== Mus musculus Cytochrome P450 4B1 (Cyp4b1) ==

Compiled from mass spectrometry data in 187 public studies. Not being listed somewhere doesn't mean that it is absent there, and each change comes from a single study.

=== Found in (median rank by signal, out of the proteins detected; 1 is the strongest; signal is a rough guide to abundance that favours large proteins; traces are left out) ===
* kidney tubules [no. 26 of 6100 (2 studies, 22 to 31)]
* liver endothelial cells [no. 26 of 4100 (1 study)]
* kidney cortex [no. 33 of 1700 (1 study)]
* kidney glomerulus [no. 96 of 8800 (1 study)]
* glomerular endothelial cells [no. 68 of 4000 (1 study)]
* liver sinusoidal endothelial cells [no. 95 of 6500 (1 study)]
* glomeruli [no. 140 of 9700 (1 study)]
* lung endothelial cells [no. 74 of 900 (1 study)]
* kidney [no. 170 of 4600 (28 studies, middle half 82 to 670)]
* trachea [no. 120 of 1300 (1 study)]
* alveolar type 2 cells [no. 240 of 3700 (1 study)]
* lung [no. 350 of 5000 (22 studies, middle half 190 to 540)]
* lung neutrophils [no. 480 of 3800 (1 study)]
* lung tumor [no. 640 of 5500 (1 study)]
* subcutaneous adipose tissue [no. 820 of 8700 (1 study)]
* visceral adipose tissue [no. 850 of 8700 (1 study)]
* heart endothelial cells [no. 270 of 820 (1 study)]
* renal proximal tubule cells [no. 500 of 2000 (1 study)]
* gonadal adipose tissue [no. 910 of 6400 (1 study)]
* back skin dermis [no. 500 of 1900 (1 study)]
* liver-recruited macrophages [no. 820 of 4600 (1 study)]
* gonadal white adipocytes [no. 1100 of 7600 (1 study)]
* adipose tissue [no. 1100 of 6500 (1 study)]
* small intestine epithelium [no. 870 of 4200 (2 studies, 760 to 980)]
* glomerulus [no. 930 of 4200 (5 studies, 170 to 1100)]
* ear dermis [no. 740 of 2000 (1 study)]
* epididymal white adipose tissue [no. 1300 of 4800 (5 studies, 590 to 2500)]
* mesangial cells [no. 1100 of 3500 (1 study)]
* skeletal muscle endothelial cells [no. 540 of 810 (1 study)]
* brown adipose tissue [no. 1400 of 4600 (9 studies, middle half 1200 to 1700)]
* hepatocytes [no. 1500 of 4900 (2 studies, 320 to 2600)]
* heart left ventricle [no. 1500 of 5000 (3 studies, 1400 to 2300)]
* jejunum [no. 1700 of 5400 (3 studies, 1500 to 4400)]
* subcutaneous white adipose tissue [no. 1800 of 6100 (3 studies, 900 to 2700)]
* ileum [no. 1800 of 6100 (1 study)]
* podocytes [no. 1400 of 3500 (1 study)]
* hepatoma cells [no. 2300 of 8600 (1 study)]
* spleen [no. 2200 of 8100 (7 studies, 880 to 6000)]
* proximal colon [no. 1900 of 5900 (1 study)]
* bone marrow [no. 2300 of 7600 (2 studies, 1800 to 2700)]
* right ventricle [no. 1900 of 4900 (3 studies, 1700 to 2900)]
* liver [no. 2000 of 5300 (58 studies, middle half 1800 to 2600)]
* heart [no. 1900 of 4700 (15 studies, middle half 1600 to 2500)]
* kidney (Mus musculus with Mouse kidney parvovirus) [no. 1400 of 2100 (1 study)]
* intestine [no. 2100 of 4500 (3 studies, 1200 to 2900)]
* cardiomyocytes [no. 2400 of 5800 (2 studies, 1300 to 3500)]
* left ventricle [no. 2200 of 4800 (3 studies, 2000 to 2400)]
* cecum [no. 2100 of 4200 (1 study)]
* intestinal epithelial cells [no. 2800 of 7300 (1 study)]
* small intestine [no. 2500 of 6000 (2 studies, 1500 to 3600)]
* paw skin [no. 2800 of 6900 (2 studies, 2700 to 3000)]
* aorta [no. 2400 of 4800 (1 study)]
* quadriceps muscle [no. 2400 of 4200 (2 studies, 1700 to 3000)]
* colon epithelial cells [no. 2900 of 4700 (1 study)]
* large intestine [no. 4000 of 7300 (1 study)]
* skeletal muscle [no. 4000 of 6600 (2 studies, 3200 to 4800)]
* pancreas [no. 4300 of 7400 (2 studies, 4200 to 4400)]
* mammary xenograft tumor (Homo sapiens with Mus musculus) [no. 4600 of 8100 (1 study)]
* thoracic aorta [no. 4700 of 7900 (1 study)]
* stomach [no. 4400 of 7100 (1 study)]
* pancreatic cancer cells [no. 4500 of 7100 (1 study)]
* embryonic stem cells [no. 4600 of 7200 (1 study)]
* colon [no. 5100 of 7500 (1 study)]

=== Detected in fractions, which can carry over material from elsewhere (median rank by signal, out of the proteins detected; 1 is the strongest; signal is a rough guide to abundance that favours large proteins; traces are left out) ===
* kidney, integral membranes [no. 9 of 1700 (1 study)]
* lung, integral membranes [no. 30 of 2200 (1 study)]
* lung, extracellular vesicles [no. 39 of 2600 (1 study)]
* intestine, integral membranes [no. 92 of 1900 (1 study)]
* kidney, nuclear extract [no. 230 of 7200 (1 study)]
* lung, nuclear extract [no. 240 of 7400 (1 study)]
* lung, soluble fraction [no. 160 of 1900 (1 study)]
* lung, insoluble fraction [no. 220 of 2000 (1 study)]
* spleen, integral membranes [no. 340 of 2200 (1 study)]
* kidney, mitochondria [no. 380 of 1600 (1 study)]
* kidney tubular epithelial cells, mitochondria [no. 400 of 1400 (1 study)]
* gonadal white adipocytes, culture medium [no. 1600 of 6900 (1 study)]
* heart, membranes [no. 1400 of 4900 (1 study)]

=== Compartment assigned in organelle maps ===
* plasma membrane (UniProt gives endoplasmic reticulum and microsome membrane) [liver]

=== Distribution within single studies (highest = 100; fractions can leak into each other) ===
* glomerular endothelial cells 100, mesangial cells 6, podocytes 4
* kidney 100, liver 13, brain 9
* lung 100, kidney 4, spleen 1
* kidney 100, liver 10, brain 6
* kidney 100, lung 55, subcutaneous white adipose tissue 13, gonadal adipose tissue 12, down to small intestine 3

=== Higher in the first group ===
* adipocyte-derived extracellular vesicles from epididymal white adipose tissue of male C57BL/6J mice, isolated by ultracentrifugation; obese vs lean mice, ultracentrifugation-isolated AdEVs: 2.3x (n=4)
* adipocyte-derived extracellular vesicles from epididymal white adipose tissue of male C57BL/6J mice, isolated by size-exclusion chromatography; obese vs lean mice, SEC-isolated AdEVs: 2.4x (n=4)
* cecum of adult female C57BL/6J mice; germ-free vs conventional microbiota: 3.5x (n=7)
* intestinal epithelial cells isolated from the colon of mice; infection with Citrobacter rodentium lacking Map and EspF vs uninfected: 2.1x (n=2)
* mini-gut organoids grown from mouse Lgr5+ intestinal stem cells in Matrigel; differentiated enterocyte-like state (Wnt inhibition with IWP-2) vs crypt-like state (Wnt stimulation with CHIR99021): 38x (n=3)
* mini-gut organoids grown in Matrigel from mouse Lgr5+ intestinal stem cells; differentiated (Wnt inhibition, IWP-2) vs crypt-like (Wnt stimulation, CHIR99021): 33x (n=3)
* small intestinal organoids from VillinCreER T2 Cdk8 flox/flox Cdk19 knockout mice; 4-OHT-induced Cdk8 deletion (Cdk8/19 knockout) vs ethanol vehicle: 2.6x (n=3)
* kidney of C57BL/6J mice; 4 weeks vs 1 week of age: 12x (n=10)
* left ventricle of adult mice; high-fat diet, L-NAME and chronic hypoxia vs standard chow diet: 1.5x (n=5)
* liver of male C57BL/6 mice; NPLC0393 vs no NPLC0393, both with CCl4: 1.5x (n=3)
* cytoplasmic fraction of livers from 3-month-old C57BL/6 mice; p62 T352A knock-in vs p62 wild type, both with hepatocyte Atg7 knockout: 2.2x
* pancreas of mice; cerulein-induced acute pancreatitis vs sham: 1.6x (n=6)
* sciatic nerve of C57BL/6J mice; 14-week-old vs 4-week-old females: 1.6x (n=3)
* small intestinal crypts of young mice; dietary restriction vs ad libitum feeding: 3x (n=4)
* subcutaneous white adipose tissue of adult male C57BL/6 mice; high-fat diet vs control diet: 2x (n=6)

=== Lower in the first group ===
* tibial bone marrow of adult male C57BL/6JCrl mice; bispecific anti-sclerostin/DKK1 antibody vs vehicle, in chronic kidney disease mice: 1.5x (n=5)
* cultured dorsal root ganglion explants of adult wild-type mice; oxaliplatin (50 uM, 48 h) vs vehicle: 1.6x (n=4)
* duodenum of adult MCPT5Cre x ST2f/f mast cell ST2 conditional knockout mice; Hpb infection (day 14) vs naive, in mast cell ST2 cKO mice: 2.2x (n=4)
* epididymal visceral white adipose tissue of mice; 4 weeks high-fat diet then 4 weeks chow vs 8 weeks regular chow: 2.6x (n=5)
* medium conditioned for 24 h by gonadal white adipose tissue adipocytes from high-fat-diet-fed mice; medium from Atg7 knockout adipocytes vs medium from wild type adipocytes, both on high-fat diet: 2.5x (n=4)
* mouse Hepa1-6 hepatoma cells; 6-AN/Cys@ZIF-8 (24 h) vs untreated: 1.6x (n=4)
* kidney of adult mice; unilateral ureteral obstruction vs sham operation: 17x (n=5)
* liver of male C57BL/6 mice; CCl4 vs olive oil control: 1.9x (n=3)
* liver of mice; HPRT1 DsiRNA lipid nanoparticles vs no lipid nanoparticles, LDLR knockout: 1.6x (n=3)
* livers of adult female mice after 24 h fasting; hepatocyte Tsc1 knockout with RagA GTP vs wild type: 2.3x (n=4)
* cytoplasmic fraction of livers from 3-month-old C57BL/6 mice; hepatocyte-specific Atg7 knockout vs control: 2.1x
* lung tissue of mice; bleomycin-induced fibrosis at day 28 vs healthy day 0: 2.7x (n=4)
* lung tissue of mice; bleomycin vs saline, in Vcan heterozygous mice: 3.2x (n=3)
* lung of adult C57BL/6J mice; bleomycin (21 days) vs PBS, in wild type: 2.2x (n=3)
* proximal colon of mice; treated vs untreated: 4.6x (n=8)
* right ventricle of mice; Pkp2 conditional knockout vs control: 1.4x (n=5)

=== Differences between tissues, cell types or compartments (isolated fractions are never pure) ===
* Mus musculus; villi vs crypts, both pair-fed: 2x higher (n=7)
* Mus musculus ribosomes; kidney vs liver: quantified only in Kidney (n=4)
* Mus musculus; kidney vs brain: 11x higher (n=2)
* Mus musculus; kidney vs brain: 16x higher (n=2)
* Mus musculus nuclear extract; kidney vs liver, ZT4: 18x higher (n=3)
* Mus musculus nuclear extract; kidney vs liver, ZT7: 20x higher (n=3)
* Mus musculus nuclear extract; kidney vs liver, ZT10: 3.2x higher (n=3)
* Mus musculus; liver vs kidney: 2.2x lower (n=4)
* Mus musculus; liver vs brain: 1.5x higher (n=2)
* Mus musculus; liver vs brain: 1.7x higher (n=2)
* Mus musculus; lung vs kidney: 23x higher (n=3)
* Mus musculus membranes; lung vs liver: 170x higher (n=3)
* Mus musculus nuclear extract; lung vs liver, ZT7: 15x higher (n=3)
* Mus musculus nuclear extract; lung vs liver, ZT10: 14x higher (n=3)
* Mus musculus; mesangial cells vs endothelial cells: 16x lower (n=5)
* Mus musculus; podocytes vs endothelial cells: 28x lower (n=5)
* heart tissue of mice; right atrium vs right ventricle: 2.6x lower (n=3)
* Mus musculus; epithelial cell-enriched fraction vs whole jejunum tissue: 2.1x higher (n=9)